== EMC2 ER membrane protein complex subunit 2 in Gallus gallus ==

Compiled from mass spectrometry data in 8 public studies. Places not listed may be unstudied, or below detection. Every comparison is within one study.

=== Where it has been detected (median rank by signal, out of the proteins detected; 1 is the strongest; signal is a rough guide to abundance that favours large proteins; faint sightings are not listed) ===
- DT40 cells — rank 1300 of 5100 (2 studies, 1100 to 1500)
- brain — rank 1500 of 6300 (1 study)
- midbrain — rank 1600 of 5800 (1 study)
- chondrogenic micromass culture — rank 2100 of 5900 (1 study)
- embryonic fibroblasts — rank 1400 of 2300 (1 study)
- liver — rank 2200 of 5300 (1 study)

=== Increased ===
- chondrogenic micromass cultures from chicken embryonic limb bud chondroprogenitor cells; day 15 vs day 1 of chondrogenic culture: 2-fold (n=3)

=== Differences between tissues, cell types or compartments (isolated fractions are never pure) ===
- Gallus gallus embryo cells; migrasomes (collagen) vs cell body: 3.9-fold higher (n=3)